VIP peptides (Vip), Mus musculus

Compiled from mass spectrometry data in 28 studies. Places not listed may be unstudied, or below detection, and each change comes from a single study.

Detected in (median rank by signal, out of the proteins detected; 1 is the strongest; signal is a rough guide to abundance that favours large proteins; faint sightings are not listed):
- cerebrospinal fluid | #400 of 1500 (6 studies, 270 to 720)
- suprachiasmatic nucleus | #410 of 1500 (1 study)
- colon | #1500 of 6100 (4 studies, 1200 to 5100)
- large intestine | #2200 of 7300 (1 study)
- intestine | #3500 of 7600 (3 studies, 2200 to 4400)
- prefrontal cortex | #3800 of 6200 (1 study)
- stomach | #4300 of 7700 (3 studies, 3300 to 4700)
- pancreatic islets | #3800 of 5900 (3 studies, 3200 to 5800)
- hypothalamus | #4000 of 6200 (2 studies)
- cerebral cortex | #4700 of 7100 (2 studies, 4600 to 4700)

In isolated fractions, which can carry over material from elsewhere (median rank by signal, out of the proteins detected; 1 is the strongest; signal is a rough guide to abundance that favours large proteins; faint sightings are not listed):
- brain, peptide fraction (molecular weight cut-off filtrate) | #44 of 630 (1 study)

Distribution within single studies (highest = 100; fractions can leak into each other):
- large intestine 100, stomach 57, brain 23
- frontal cortex 100, olfactory bulb 67, hippocampus 61, striatum 36, down to septum 32

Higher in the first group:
- brain of C57BL/6J mice; 4 weeks vs 1 week of age: quantified only in 4 weeks (n=9)
- distal colon of mice; treated vs untreated: 1.6-fold (n=8)
- pancreatic islets of female mice; beta-cell Vps41 knockout vs floxed control: 1.7-fold (n=3)

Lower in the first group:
- decellularized extracellular matrix of colon from mice; DSS colitis day 10 vs healthy: 1.7-fold (n=5)
- decellularized extracellular matrix of colon from mice; DSS colitis day 38 vs healthy: 2.5-fold (n=5)
- medium conditioned for 24 h by gonadal white adipose tissue adipocytes from high-fat-diet-fed mice; medium from Atg7 knockout adipocytes vs medium from wild type adipocytes, both on high-fat diet: 2.4-fold (n=4)

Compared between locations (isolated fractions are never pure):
- Mus musculus; cerebellum vs frontal cortex: quantified only in Frontal cortex (n=8)